**Proteome of human blood neutrophils from healthy donors and patients with pulmonary arterial hypertension [1-480 of 2885]**

Neutrophils were isolated from the peripheral blood of healthy people and of patients with pulmonary arterial hypertension, a disease in which remodelling of the small lung arteries raises pressure in the pulmonary circulation. Unstimulated cells were lysed and their proteins digested and labelled with isobaric tandem mass tags for relative quantification. Neutrophil elastase, a serine protease stored in azurophilic granules, has been implicated in this disease, which is why neutrophils were examined. This page combines all donors from both groups.

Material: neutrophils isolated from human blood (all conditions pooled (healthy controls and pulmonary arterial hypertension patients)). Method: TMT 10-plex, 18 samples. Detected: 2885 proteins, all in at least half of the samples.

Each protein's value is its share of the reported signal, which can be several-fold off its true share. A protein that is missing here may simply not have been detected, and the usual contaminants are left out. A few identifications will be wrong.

Lactotransferrin (LTF): 1.8%; Myosin-9 (MYH9): 1.7%; Actin, cytoplasmic 1 (ACTB): 1.7%; Protein S100-A9 (S100A9): 1.4%; Myeloperoxidase (MPO): 1.1%; Filamin-A (FLNA): 1.1%; Glyceraldehyde-3-phosphate dehydrogenase (GAPDH): 1%; Alpha-actinin-1 (ACTN1): 0.86%; Transketolase (TKT): 0.75%; Profilin-1 (PFN1): 0.66%.
Histone H2B type 2-F (H2BC18): 0.66%; Protein S100-A8 (S100A8): 0.65%; Plastin-2 (LCP1): 0.63%; Leukocyte elastase inhibitor (SERPINB1): 0.62%; Moesin (MSN): 0.62%; Spectrin beta chain, non-erythrocytic 1 (SPTBN1): 0.58%; Alpha-enolase (ENO1): 0.56%; Spectrin alpha chain, non-erythrocytic 1 (SPTAN1): 0.53%; Phosphoglycerate kinase 1 (PGK1): 0.53%; Annexin A3 (ANXA3): 0.53%.
Talin-1 (TLN1): 0.52%; Histone H4 (H4C1): 0.5%; Vimentin (VIM): 0.49%; Leukotriene A-4 hydrolase (LTA4H): 0.48%; Gelsolin (GSN): 0.48%; Vinculin (VCL): 0.48%; Annexin (ANXA6): 0.47%; Glucose-6-phosphate isomerase (GPI): 0.47%; Annexin A1 (ANXA1): 0.46%; Adenylyl cyclase-associated protein 1 (CAP1): 0.44%.
Glycogen phosphorylase, liver form (PYGL): 0.43%; Protein disulfide-isomerase (P4HB): 0.42%; Plectin (PLEC): 0.41%; Fructose-bisphosphate aldolase A (ALDOA): 0.39%; 6-phosphogluconate dehydrogenase, decarboxylating (PGD): 0.39%; Alpha-actinin-4 (ACTN4): 0.38%; Catalase (CAT): 0.37%; Rho GDP-dissociation inhibitor 2 (ARHGDIB): 0.37%; Ubiquitin-ribosomal protein eS31 fusion protein (RPS27A): 0.35%; Phosphoglycerate mutase 1 (PGAM1): 0.34%.
Integrin alpha-M (ITGAM): 0.33%; Ras GTPase-activating-like protein IQGAP1 (IQGAP1): 0.33%; Transaldolase (TALDO1): 0.32%; Heat shock cognate 71 kDa protein (HSPA8): 0.32%; Protein tyrosine phosphatase, receptor type, C, isoform CRA_d (PTPRC): 0.3%; Lamin-B1 (LMNB1): 0.3%; Haptoglobin (HP): 0.3%; Pyruvate kinase PKM (PKM): 0.28%; Calreticulin (CALR): 0.27%; WD repeat-containing protein 1 (WDR1): 0.27%.
Actin-related protein 2/3 complex subunit 2 (ARPC2): 0.25%; Heat shock protein HSP 90-alpha (HSP90AA1): 0.25%; Neutrophil gelatinase-associated lipocalin (LCN2): 0.25%; Heat shock protein HSP 90-beta (HSP90AB1): 0.25%; Coronin-1A (CORO1A): 0.24%; Actin-related protein 3 (ACTR3): 0.24%; Protein disulfide-isomerase A3 (PDIA3): 0.24%; 14-3-3 protein zeta/delta (YWHAZ): 0.24%; Alpha-1-antitrypsin (SERPINA1): 0.23%; Peptidyl-prolyl cis-trans isomerase A (PPIA): 0.22%.
Myeloid cell nuclear differentiation antigen (MNDA): 0.22%; Triosephosphate isomerase (TPI1): 0.22%; Heat shock 70 kDa protein 1A/1B (HSPA1A): 0.21%; Protein S100-A12 (S100A12): 0.21%; High mobility group protein B2 (HMGB2): 0.21%; ATP-citrate synthase (ACLY): 0.21%; Histone H2A type 2-A (H2AC18): 0.21%; Matrix metalloproteinase-9 (MMP9): 0.2%; Stomatin (STOM): 0.2%; Protein-arginine deiminase type-4 (PADI4): 0.19%.
Cytoplasmic dynein 1 heavy chain 1 (DYNC1H1): 0.19%; Endoplasmic reticulum chaperone BiP (HSPA5): 0.19%; Capping protein (Actin filament) muscle Z-line, beta, isoform CRA_d (CAPZB): 0.19%; Dysferlin (DYSF): 0.18%; Olfactomedin-4 (OLFM4): 0.18%; Bactericidal permeability-increasing protein (BPI): 0.18%; Heat shock 70 kDa protein 4 (HSPA4): 0.18%; Structural maintenance of chromosomes protein 1A (SMC1A): 0.17%; Protein disulfide-isomerase A4 (PDIA4): 0.17%; Actin-related protein 2 (ACTR2): 0.17%.
Heterogeneous nuclear ribonucleoproteins A2/B1 (HNRNPA2B1): 0.17%; Guanine nucleotide-binding protein G(i) subunit alpha-2 (GNAI2): 0.17%; Serine/threonine-protein kinase 10 (STK10): 0.16%; L-lactate dehydrogenase A chain (LDHA): 0.16%; High mobility group protein B1 (HMGB1): 0.16%; Phosphoglucomutase-1 (PGM1): 0.16%; Endoplasmin (HSP90B1): 0.16%; Phospholipase B-like 1 (PLBD1): 0.15%; Adipocyte plasma membrane-associated protein (APMAP): 0.15%; UTP--glucose-1-phosphate uridylyltransferase (UGP2): 0.15%.
Rho-associated protein kinase 1 (ROCK1): 0.15%; Peroxiredoxin-5, mitochondrial (PRDX5): 0.15%; Tyrosine-protein phosphatase non-receptor type 6 (PTPN6): 0.15%; Nucleoprotein TPR (TPR): 0.15%; Tropomyosin alpha-3 chain (TPM3): 0.15%; Transitional endoplasmic reticulum ATPase (VCP): 0.15%; Synaptic vesicle membrane protein VAT-1 homolog (VAT1): 0.14%; Glucose-6-phosphate 1-dehydrogenase (G6PD): 0.14%; Cathelicidin antimicrobial peptide (CAMP): 0.14%; Structural maintenance of chromosomes protein 3 (SMC3): 0.14%.
UDP-glucose:glycoprotein glucosyltransferase 1 (UGGT1): 0.14%; Cathepsin G (CTSG): 0.14%; Nuclear mitotic apparatus protein 1 (NUMA1): 0.14%; Histone H3.2 (H3C15): 0.14%, seen in 9 of 18; Calnexin (CANX): 0.14%; Annexin A11 (ANXA11): 0.14%; Nicotinamide phosphoribosyltransferase (NAMPT): 0.14%; Histone H1.5 (H1-5): 0.13%; 14-3-3 protein epsilon (YWHAE): 0.13%; Dedicator of cytokinesis protein 2 (DOCK2): 0.13%.
Malate dehydrogenase, cytoplasmic (MDH1): 0.13%; Clathrin heavy chain 1 (CLTC): 0.13%; Brain acid soluble protein 1 (BASP1): 0.13%; Aminopeptidase N (ANPEP): 0.13%; Isocitrate dehydrogenase [NADP] cytoplasmic (IDH1): 0.13%; Major vault protein (MVP): 0.13%; Maltase-glucoamylase (MGAM): 0.13%; Ubiquitin-like modifier-activating enzyme 1 (UBA1): 0.13%; Rab GDP dissociation inhibitor beta (GDI2): 0.13%; Ras-related protein Rab-11B (RAB11B): 0.12%.
Lamin B2, isoform CRA_a (LMNB2): 0.12%; Pre-mRNA-processing-splicing factor 8 (PRPF8): 0.12%; Neutrophil cytosol factor 2 (NCF2): 0.12%; Polyunsaturated fatty acid 5-lipoxygenase (ALOX5): 0.12%; T-complex protein 1 subunit theta (CCT8): 0.12%; Putative neutrophil cytosol factor 1B (NCF1B): 0.12%; STE20-like serine/threonine-protein kinase (SLK): 0.12%; Neutrophil collagenase (MMP8): 0.12%; Copine-3 (CPNE3): 0.12%; Histone H3 (H3F3B): 0.12%.
Bifunctional glutamate/proline--tRNA ligase (EPRS1): 0.12%; Ras-related protein Rab-7a (RAB7A): 0.11%; Neutral alpha-glucosidase AB (GANAB): 0.11%; Annexin A5 (ANXA5): 0.11%; T-complex protein 1 subunit beta (CCT2): 0.11%; V-type proton ATPase catalytic subunit A (ATP6V1A): 0.11%; Glycogen debranching enzyme (AGL): 0.11%; Unconventional myosin-XVIIIa (MYO18A): 0.11%; Coactosin-like protein (COTL1): 0.11%; Early endosome antigen 1 (EEA1): 0.11%.
Proteasome subunit alpha type-1 (PSMA1): 0.11%; Elongation factor 2 (EEF2): 0.11%; Chitotriosidase-1 (CHIT1): 0.11%; Very long-chain specific acyl-CoA dehydrogenase, mitochondrial (ACADVL): 0.11%; Nucleoside diphosphate kinase (NME1-NME2): 0.11%; Aminopeptidase B (RNPEP): 0.11%; AMP deaminase 3 (AMPD3): 0.11%; Trifunctional enzyme subunit alpha, mitochondrial (HADHA): 0.11%; B-cell receptor-associated protein 31 (BCAP31): 0.11%; Glutathione reductase, mitochondrial (GSR): 0.11%.
Adenylosuccinate synthetase isozyme 2 (ADSS2): 0.11%; Histone H1.4 (H1-4): 0.1%; Actin, alpha cardiac muscle 1 (ACTC1): 0.1%; Peptidyl-prolyl cis-trans isomerase B (PPIB): 0.1%; Stress-induced-phosphoprotein 1 (STIP1): 0.1%; Alanine--tRNA ligase, cytoplasmic (AARS1): 0.1%; EF-hand domain-containing protein D2 (EFHD2): 0.1%; Citrate synthase, mitochondrial (CS): 0.1%; Myosin light polypeptide 6 (MYL6): 0.1%; Glutathione S-transferase P (GSTP1): 0.1%.
Protein diaphanous homolog 1 (DIAPH1): 0.1%; 1,4-alpha-glucan-branching enzyme (GBE1): 0.1%; Phosphopentomutase (PGM2): 0.1%; Cell division control protein 42 homolog (CDC42): 0.099%; Interleukin enhancer-binding factor 3 (ILF3): 0.099%; Integrin beta-2 (ITGB2): 0.098%; Peptidoglycan recognition protein 1 (PGLYRP1): 0.097%; Neutrophil elastase (ELANE): 0.097%; Sortilin-related receptor (SORL1): 0.097%; Ras GTPase-activating-like protein IQGAP2 (IQGAP2): 0.096%.
Tripeptidyl-peptidase 2 (TPP2): 0.096%; Mitogen-activated protein kinase 1 (MAPK1): 0.095%; Serpin B10 (SERPINB10): 0.095%; Hepatoma-derived growth factor (HDGF): 0.095%; Ras-related protein Rap-1b (RAP1B): 0.094%; Arginase-1 (ARG1): 0.094%; Acid ceramidase (ASAH1): 0.092%; Kinesin-1 heavy chain (KIF5B): 0.092%; Macrophage-capping protein (CAPG): 0.091%; Albumin (ALB): 0.091%.
Complement receptor type 1 (CR1): 0.091%; Sulfide:quinone oxidoreductase, mitochondrial (SQOR): 0.091%; ATP synthase F(1) complex subunit beta, mitochondrial (ATP5F1B): 0.09%; Cofilin-1 (CFL1): 0.09%; Vesicle-fusing ATPase (NSF): 0.09%; Actin-related protein 2/3 complex subunit 5 (ARPC5): 0.09%; Sulfhydryl oxidase 1 (QSOX1): 0.089%; Prolyl endopeptidase (PREP): 0.089%; Chitinase-3-like protein 1 (CHI3L1): 0.089%; Annexin A4 (ANXA4): 0.089%.
Stress-70 protein, mitochondrial (HSPA9): 0.089%; CAP-Gly domain-containing linker protein 1 (CLIP1): 0.089%; X-ray repair cross-complementing protein 6 (XRCC6): 0.088%; 14-3-3 protein gamma (YWHAG): 0.088%; Growth factor receptor-bound protein 2 (GRB2): 0.088%; Superoxide dismutase [Mn], mitochondrial (SOD2): 0.087%; Dolichyl-diphosphooligosaccharide--protein glycosyltransferase subunit 1 (RPN1): 0.087%; Neprilysin (MME): 0.086%; Bridging integrator 2 (BIN2): 0.086%; Chloride intracellular channel protein 1 (CLIC1): 0.086%.
Adenylate kinase 2, mitochondrial (AK2): 0.085%; Fructose-bisphosphate aldolase C (ALDOC): 0.085%; Protein flightless-1 homolog (FLII): 0.085%; Purine nucleoside phosphorylase (PNP): 0.085%; Myeloblastin (PRTN3): 0.085%; Adenosylhomocysteinase (AHCY): 0.084%; Azurocidin (AZU1): 0.084%; Histone H1.2 (H1-2): 0.084%; F-actin-capping protein subunit alpha-1 (CAPZA1): 0.083%; Apolipoprotein B receptor (APOBR): 0.083%.
Coiled-coil domain-containing protein 88B (CCDC88B): 0.082%; Glutathione synthetase (GSS): 0.082%; Actin-related protein 2/3 complex subunit 1B (ARPC1B): 0.082%; Proliferation-associated protein 2G4 (PA2G4): 0.082%; Proteasome subunit alpha type-3 (PSMA3): 0.081%; Nucleolin (NCL): 0.081%; Structural maintenance of chromosomes flexible hinge domain-containing protein 1 (SMCHD1): 0.081%; Serine/threonine-protein phosphatase 6 regulatory ankyrin repeat subunit B (ANKRD44): 0.08%; Unconventional myosin-If (MYO1F): 0.08%; AP-2 complex subunit beta (AP2B1): 0.08%.
Ras-related protein Ral-B (RALB): 0.08%; 14-3-3 protein eta (YWHAH): 0.08%; Heterogeneous nuclear ribonucleoprotein U-like protein 2 (HNRNPUL2): 0.08%; 26S proteasome non-ATPase regulatory subunit 2 (PSMD2): 0.08%; Formin-like protein 1 (FMNL1): 0.079%; Engulfment and cell motility protein 1 (ELMO1): 0.079%; Dipeptidyl peptidase 3 (DPP3): 0.079%; Malate dehydrogenase, mitochondrial (MDH2): 0.078%; Lymphocyte-specific protein 1 (LSP1): 0.077%; Heterogeneous nuclear ribonucleoprotein U-like protein 1 (HNRNPUL1): 0.077%.
ADP-ribosylation factor 3 (ARF3): 0.077%; Neutrophil cytosol factor 4 (NCF4): 0.077%; Heterogeneous nuclear ribonucleoprotein A1 (HNRNPA1): 0.077%; Eukaryotic translation initiation factor 5A-1 (EIF5A): 0.077%; Core histone macro-H2A.1 (MACROH2A1): 0.076%; Signal transducer and activator of transcription 5B (STAT5B): 0.076%; Long-chain-fatty-acid--CoA ligase 1 (ACSL1): 0.075%; Fermitin family homolog 3 (FERMT3): 0.075%; Sarcoplasmic/endoplasmic reticulum calcium ATPase 3 (ATP2A3): 0.075%; Ubiquitin carboxyl-terminal hydrolase 7 (USP7): 0.075%.
DnaJ homolog subfamily C member 13 (DNAJC13): 0.074%; Adenosine kinase (ADK): 0.074%; Twinfilin-2 (TWF2): 0.074%; Leukocyte immunoglobulin-like receptor subfamily B member 3 (LILRB3): 0.074%; Src kinase-associated phosphoprotein 2 (SKAP2): 0.073%; NAD-dependent malic enzyme, mitochondrial (ME2): 0.073%; Phosphatidylinositol 3,4,5-trisphosphate 5-phosphatase 1 (INPP5D): 0.073%; Septin-7 (SEPTIN7): 0.073%; GTP-binding nuclear protein Ran (RAN): 0.073%; Peroxisomal acyl-coenzyme A oxidase 1 (ACOX1): 0.073%.
Nesprin-2 (SYNE2): 0.073%; Voltage-gated potassium channel subunit beta-2 (KCNAB2): 0.072%; 6-phosphofructo-2-kinase/fructose-2,6-bisphosphatase 2 (PFKFB2): 0.072%; Guanine nucleotide-binding protein G(I)/G(S)/G(T) subunit beta-2 (GNB2): 0.072%; Splicing factor, proline- and glutamine-rich (SFPQ): 0.072%; Obg-like ATPase 1 (OLA1): 0.072%; Tyrosine-protein kinase Lyn (LYN): 0.072%; Heterogeneous nuclear ribonucleoprotein L (HNRNPL): 0.071%; Dynactin subunit 1 (DCTN1): 0.071%; Phosphatidylinositol-3-phosphatase SAC1 (SACM1L): 0.071%.
Protein S100-A4 (S100A4): 0.071%; Proto-oncogene vav (VAV1): 0.071%; Glia maturation factor gamma (GMFG): 0.071%; Ficolin-1 (FCN1): 0.071%; V-type proton ATPase subunit C 1 (ATP6V1C1): 0.07%; Cytochrome b-c1 complex subunit 2, mitochondrial (UQCRC2): 0.07%; Protein-arginine deiminase type-2 (PADI2): 0.07%; Omega-amidase NIT2 (NIT2): 0.069%; Glyoxalase domain-containing protein 4 (GLOD4): 0.069%; Dedicator of cytokinesis protein 8 (DOCK8): 0.069%.
Ras suppressor protein 1 (RSU1): 0.069%; Ezrin (EZR): 0.069%; Protein disulfide-isomerase A6 (PDIA6): 0.069%; Acidic leucine-rich nuclear phosphoprotein 32 family member A (ANP32A): 0.069%; Serine/threonine-protein phosphatase CPPED1 (CPPED1): 0.069%; Programmed cell death 6-interacting protein (PDCD6IP): 0.068%; Serine/threonine-protein kinase 4 (STK4): 0.068%; Carbonic anhydrase 4 (CA4): 0.068%; Heterogeneous nuclear ribonucleoprotein U (HNRNPU): 0.068%; L-lactate dehydrogenase B chain (LDHB): 0.068%.
Cytoskeleton-associated protein 4 (CKAP4): 0.067%; Allograft inflammatory factor 1 (AIF1): 0.067%; Glycerol-3-phosphate dehydrogenase, mitochondrial (GPD2): 0.067%; Flotillin-1 (FLOT1): 0.067%; Coronin-1C (CORO1C): 0.067%; 26S proteasome non-ATPase regulatory subunit 1 (PSMD1): 0.067%; Histone H1.0 (H1-0): 0.067%; Ras-related protein Rab-14 (RAB14): 0.067%; Rho GTPase-activating protein 1 (ARHGAP1): 0.066%; 2-oxoglutarate dehydrogenase, mitochondrial (OGDH): 0.066%.
Septin-6 (SEPT6): 0.066%; Protein S100-A6 (S100A6): 0.066%; Cation-independent mannose-6-phosphate receptor (IGF2R): 0.066%; Glutathione S-transferase omega-1 (GSTO1): 0.066%; N-myc-interactor (NMI): 0.065%; Puromycin-sensitive aminopeptidase (NPEPPS): 0.065%; ATP-dependent RNA helicase DHX15 (DHX15): 0.064%; Proteasome subunit beta type-8 (PSMB8): 0.064%; 1-phosphatidylinositol 4,5-bisphosphate phosphodiesterase beta-2 (PLCB2): 0.064%; Isocitrate dehydrogenase [NADP], mitochondrial (IDH2): 0.064%.
Septin-9 (SEPTIN9): 0.064%; Serpin B6 (SERPINB6): 0.064%; Nck-associated protein 1-like (NCKAP1L): 0.064%; Gamma-interferon-inducible protein 16 (IFI16): 0.064%; Glucosidase 2 subunit beta (PRKCSH): 0.064%; NADPH--cytochrome P450 reductase (POR): 0.064%; Mitochondrial peptide methionine sulfoxide reductase (MSRA): 0.063%; Heterogeneous nuclear ribonucleoprotein Q (SYNCRIP): 0.063%; Lysosomal alpha-mannosidase (MAN2B1): 0.063%; Ubiquitin-like modifier-activating enzyme 6 (UBA6): 0.063%.
Protein ERGIC-53 (LMAN1): 0.062%; Aspartate--tRNA ligase, cytoplasmic (DARS1): 0.062%; Gamma-glutamyl hydrolase (GGH): 0.062%; 14-3-3 protein beta/alpha (YWHAB): 0.062%; Argininosuccinate lyase (ASL): 0.062%; T-complex protein 1 subunit eta (CCT7): 0.062%; T-complex protein 1 subunit zeta (CCT6A): 0.062%; Acyl-Coenzyme A dehydrogenase, C-4 to C-12 straight chain, isoform CRA_a (ACADM): 0.062%; Synaptotagmin-like protein 1 (SYTL1): 0.062%; Rho GDP-dissociation inhibitor 1 (ARHGDIA): 0.062%.
Staphylococcal nuclease domain-containing protein 1 (SND1): 0.061%; Cytoplasmic FMR1-interacting protein 2 (CYFIP2): 0.061%; U1 small nuclear ribonucleoprotein 70 kDa (SNRNP70): 0.061%; Differentially expressed in FDCP 6 homolog (DEF6): 0.061%; Cytochrome c oxidase subunit 4 isoform 1, mitochondrial (COX4I1): 0.061%; Heterogeneous nuclear ribonucleoprotein K (HNRNPK): 0.061%; DNA damage-binding protein 1 (DDB1): 0.061%; Receptor expression-enhancing protein 5 (REEP5): 0.061%; Phosphatidylinositol 3,4,5-trisphosphate-dependent Rac exchanger 1 protein (PREX1): 0.06%; Dynamin-2 (DNM2): 0.06%.
Arf-GAP with Rho-GAP domain, ANK repeat and PH domain-containing protein 1 (ARAP1): 0.06%; ATP-dependent 6-phosphofructokinase, liver type (PFKL): 0.06%; Protein kinase C delta type (PRKCD): 0.06%; Glutamate dehydrogenase 1, mitochondrial (GLUD1): 0.06%; Translin (TSN): 0.06%; Calpain-1 catalytic subunit (CAPN1): 0.06%; Endoplasmic reticulum resident protein 44 (ERP44): 0.06%; Histone-binding protein RBBP4 (RBBP4): 0.06%; Beta-hexosaminidase subunit beta (HEXB): 0.06%; Protein unc-13 homolog D (UNC13D): 0.06%.
Integrin alpha-X (ITGAX): 0.059%; Hematopoietic lineage cell-specific protein (HCLS1): 0.059%; N-acetyl-D-glucosamine kinase (NAGK): 0.059%; Pantetheine hydrolase VNN2 (VNN2): 0.059%; Alpha-centractin (ACTR1A): 0.059%; Protein RCC2 (RCC2): 0.059%; Ribosomal protein S6 kinase alpha-3 (RPS6KA3): 0.059%; Proline-serine-threonine phosphatase-interacting protein 2 (PSTPIP2): 0.059%; S-formylglutathione hydrolase (ESD): 0.059%; Tubulin-specific chaperone A (TBCA): 0.059%.
Proteasome subunit alpha type-5 (PSMA5): 0.059%; U5 small nuclear ribonucleoprotein 200 kDa helicase (SNRNP200): 0.059%; Proteasome subunit alpha type-7 (PSMA7): 0.059%; Proteasome activator complex subunit 1 (PSME1): 0.058%; Serine/threonine-protein kinase TAO3 (TAOK3): 0.058%; X-ray repair cross-complementing protein 5 (XRCC5): 0.058%; ATP synthase F(1) complex subunit alpha, mitochondrial (ATP5F1A): 0.058%; DnaJ homolog subfamily C member 5 (DNAJC5): 0.058%; Elongation factor 1-alpha 1 (EEF1A1): 0.058%; Endoplasmic reticulum resident protein 29 (ERP29): 0.058%.
Peroxiredoxin-6 (PRDX6): 0.058%; Protein S100-A11 (S100A11): 0.058%; Archain 1, isoform CRA_a (ARCN1): 0.058%; Arf-GAP with SH3 domain, ANK repeat and PH domain-containing protein 1 (ASAP1): 0.058%; Ribose-5-phosphate isomerase (RPIA): 0.058%; Importin subunit beta-1 (KPNB1): 0.057%; Tyrosine-protein phosphatase non-receptor type substrate 1 (SIRPA): 0.057%; Sterol carrier protein 2 (SCP2): 0.057%; Translationally-controlled tumor protein (TPT1): 0.057%; Formin-binding protein 1 (FNBP1): 0.057%.
EH domain-containing protein 1 (EHD1): 0.057%; Phosphatidylinositol 5-phosphate 4-kinase type-2 alpha (PIP4K2A): 0.057%; Trifunctional purine biosynthetic protein adenosine-3 (GART): 0.057%; Actin-related protein 2/3 complex subunit 4 (ARPC4): 0.057%; Lysine--tRNA ligase (KARS1): 0.057%; Flotillin-2 (FLOT2): 0.057%; Stathmin (STMN1): 0.057%; Thioredoxin reductase 1, cytoplasmic (TXNRD1): 0.057%; Phosphatidylethanolamine-binding protein 1 (PEBP1): 0.056%; Protein kinase C and casein kinase substrate in neurons protein 2 (PACSIN2): 0.056%.
Eukaryotic translation initiation factor 3 subunit A (EIF3A): 0.056%; Hexokinase-3 (HK3): 0.056%; Tyrosine-protein kinase CSK (CSK): 0.056%; Annexin A7 (ANXA7): 0.055%; AP-1 complex subunit mu-1 (AP1M1): 0.055%; Beta-adrenergic receptor kinase 1 (GRK2): 0.055%; Vasodilator-stimulated phosphoprotein (VASP): 0.055%; Ras-related protein Rab-8A (RAB8A): 0.055%; Mitogen-activated protein kinase 14 (MAPK14): 0.055%; Phospholipid-transporting ATPase IA (ATP8A1): 0.055%.
Glycogen [starch] synthase, muscle (GYS1): 0.055%; Cysteine-rich secretory protein LCCL domain-containing 2 (CRISPLD2): 0.055%; Low affinity immunoglobulin gamma Fc region receptor III-B (FCGR3B): 0.055%; Myosin regulatory light chain 12A (MYL12A): 0.054%; ATP-dependent RNA helicase A (DHX9): 0.054%; Calcium-binding protein 39 (CAB39): 0.054%; Na(+)/H(+) exchange regulatory cofactor NHE-RF1 (NHERF1): 0.054%; Aldehyde dehydrogenase, mitochondrial (ALDH2): 0.054%; AP-2 complex subunit alpha-1 (AP2A1): 0.054%; Acetyl-CoA acetyltransferase, mitochondrial (ACAT1): 0.054%.
Lysozyme C (LYZ): 0.053%; DNA repair nuclease/redox regulator APEX1 (APEX1): 0.053%; Filamin-B (FLNB): 0.053%; UV excision repair protein RAD23 homolog B (RAD23B): 0.053%; FK506-binding protein 15 (FKBP15): 0.053%; Threonine--tRNA ligase 1, cytoplasmic (TARS1): 0.053%; Cullin-3 (CUL3): 0.053%; RNA-splicing ligase RtcB homolog (RTCB): 0.053%; Aldehyde dehydrogenase family 3 member B1 (ALDH3B1): 0.053%; Apoptosis-inducing factor 1, mitochondrial (AIFM1): 0.052%.
Sodium/potassium-transporting ATPase subunit alpha-1 (ATP1A1): 0.052%; Tropomodulin-3 (TMOD3): 0.052%; Protein-L-isoaspartate O-methyltransferase (PCMT1): 0.052%; Tubulin alpha-1B chain (TUBA1B): 0.052%; Inorganic pyrophosphatase 2, mitochondrial (PPA2): 0.052%; Adapter SH3BGRL (SH3BGRL): 0.052%; Histidine--tRNA ligase, cytoplasmic (HARS1): 0.052%; Parkinson disease protein 7 (PARK7): 0.052%; Galectin-3 (LGALS3): 0.052%; Bleomycin hydrolase (BLMH): 0.052%.
C-1-tetrahydrofolate synthase, cytoplasmic (MTHFD1): 0.051%; Splicing factor 3B subunit 3 (SF3B3): 0.051%; Coatomer subunit alpha (COPA): 0.051%; Charged multivesicular body protein 1b (CHMP1B): 0.05%; Aldo-keto reductase family 1 member A1 (AKR1A1): 0.05%; Carnitine O-palmitoyltransferase 2, mitochondrial (CPT2): 0.05%; Electron transfer flavoprotein subunit beta (ETFB): 0.05%; Motile sperm domain-containing protein 2 (MOSPD2): 0.05%; Cytochrome P450 4F3 (CYP4F3): 0.05%; 116 kDa U5 small nuclear ribonucleoprotein component (EFTUD2): 0.05%.
Amyloid beta A4 precursor protein-binding family B member 1-interacting protein (APBB1IP): 0.05%; Copine-1 (CPNE1): 0.05%; Dihydrolipoyl dehydrogenase, mitochondrial (DLD): 0.05%; Vacuolar protein sorting-associated protein 35 (VPS35): 0.05%; Vacuolar protein sorting-associated protein 29 (VPS29): 0.05%; DnaJ homolog subfamily C member 8 (DNAJC8): 0.049%; Acetyl-CoA acetyltransferase, cytosolic (ACAT2): 0.049%; Phosphatidylinositol transfer protein alpha isoform (PITPNA): 0.049%; Glycine--tRNA ligase (GARS1): 0.049%; Beta-arrestin-2 (ARRB2): 0.049%.
Thymocyte nuclear protein 1 (THYN1): 0.049%; Heterogeneous nuclear ribonucleoprotein A3 (HNRNPA3): 0.049%; GEM-interacting protein (GMIP): 0.049%; Valine--tRNA ligase (VARS): 0.049%; Non-selective voltage-gated ion channel VDAC1 (VDAC1): 0.049%; Regulator of nonsense transcripts 1 (UPF1): 0.049%; Receptor-type tyrosine-protein phosphatase eta (PTPRJ): 0.049%; Leucine-rich repeat flightless-interacting protein 1 (LRRFIP1): 0.049%; LIM and SH3 domain protein 1 (LASP1): 0.049%; Dihydropyrimidine dehydrogenase [NADP(+)] (DPYD): 0.049%.
Immunoglobulin superfamily member 2 (CD101): 0.049%; Thioredoxin (TXN): 0.049%; Leukocyte immunoglobulin-like receptor subfamily B member 2 (LILRB2): 0.048%; Histone H1.10 (H1-10): 0.048%; Coatomer subunit beta' (COPB2): 0.047%; Nuclear migration protein nudC (NUDC): 0.047%; Fumarate hydratase, mitochondrial (FH): 0.047%; Small nuclear ribonucleoprotein Sm D2 (SNRPD2): 0.047%; Grancalcin (GCA): 0.047%; Estradiol 17-beta-dehydrogenase 11 (HSD17B11): 0.047%.
Calmodulin (CALM2): 0.047%; Arf-GAP with coiled-coil, ANK repeat and PH domain-containing protein 2 (ACAP2): 0.047%; Golgi-associated plant pathogenesis-related protein 1 (GLIPR2): 0.047%; Platelet-activating factor acetylhydrolase IB subunit beta (PAFAH1B1): 0.047%; Cytosolic non-specific dipeptidase (CNDP2): 0.046%; Lupus La protein (SSB): 0.046%; Cytosol aminopeptidase (LAP3): 0.046%; NADPH oxidase 2 (CYBB): 0.046%; 60 kDa heat shock protein, mitochondrial (HSPD1): 0.046%; Cystatin-B (CSTB): 0.046%.
Immunoglobulin heavy constant gamma 1 (IGHG1): 0.046%; Non-histone chromosomal protein HMG-17 (HMGN2): 0.046%; Tyrosine--tRNA ligase, cytoplasmic (YARS1): 0.046%; Ras-related protein Rab-2A (RAB2A): 0.046%; HCG2002594, isoform CRA_c (SEPT5): 0.046%; Protein S100-P (S100P): 0.046%; Double-stranded RNA-specific adenosine deaminase (ADAR): 0.046%; Polyadenylate-binding protein 1 (PABPC1): 0.046%; AP-1 complex subunit gamma-1 (AP1G1): 0.045%; Vesicular integral-membrane protein VIP36 (LMAN2): 0.045%.

The top of the list carries neutrophil granule proteins such as lactotransferrin and myeloperoxidase, the cytosolic leukocyte elastase inhibitor, and the calprotectin subunits S100-A8 and S100-A9. Actin, myosin-9, filamin-A, alpha-actinin, talin and vinculin reflect the motile cytoskeleton. Glycolytic and pentose phosphate enzymes, including transketolase, are also prominent, fitting cells that rely on glycolysis and generate NADPH for the oxidative burst.